# Danio rerio Uncharacterized protein isoform X4 (LOC108181187) [A0A8M9PK26]

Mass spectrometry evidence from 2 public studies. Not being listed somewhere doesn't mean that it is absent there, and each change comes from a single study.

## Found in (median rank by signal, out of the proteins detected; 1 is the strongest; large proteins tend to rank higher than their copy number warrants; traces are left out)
  liver	no. 3400 of 5200 (1 study)
  PAC2 cells	no. 3800 of 6400 (1 study)

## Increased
  zebrafish PAC2 embryonic cell line cultured cells | day 28 (late stationary phase) vs day 4 (early exponential phase) | 1.9× (n=3)
  zebrafish PAC2 embryonic cell line cultured cells | day 18 (early stationary phase) vs day 7 (mid-exponential phase) | 1.6× (n=3)